## Uncharacterized protein (SNTA1), Cavia porcellus [H0V4V4]

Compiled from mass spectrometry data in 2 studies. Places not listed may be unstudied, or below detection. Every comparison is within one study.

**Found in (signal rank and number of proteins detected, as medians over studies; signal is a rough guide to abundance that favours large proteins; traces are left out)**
choroid [rank 1100 of 6700 (1 study)]
sclera [rank 1400 of 6100 (1 study)]
retina [rank 4600 of 6600 (1 study)]

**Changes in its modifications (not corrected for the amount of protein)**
S200 phosphorylation (XP_003467854.1): left ventricle free wall of guinea pig hearts | SB p38 inhibitor treatment vs no inhibitor, both in aortic constriction plus isoproterenol heart failure | 2.1x lower (n=4)